**lron-9 ELRR (Extracellular Leucine-Rich Repeat) ONly, Caenorhabditis elegans**

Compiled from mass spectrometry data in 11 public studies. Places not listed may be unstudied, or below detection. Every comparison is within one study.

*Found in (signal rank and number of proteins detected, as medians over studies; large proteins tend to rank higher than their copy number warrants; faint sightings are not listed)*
- whole animal; no. 2400 of 6000 (1 study)
- larva; no. 2000 of 3300 (1 study)
- whole organism; no. 2600 of 4800 (4 studies, 2400 to 3000)
- young adult; no. 3100 of 5200 (2 studies, 2700 to 3400)
- whole body; no. 3300 of 4900 (2 studies, 3200 to 3400)

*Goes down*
- whole L1 larvae of Caenorhabditis elegans lin-52(n771) mutants; UV-B (60 mJ/cm2, 6 h) vs mock treatment: 1.5x (n=5)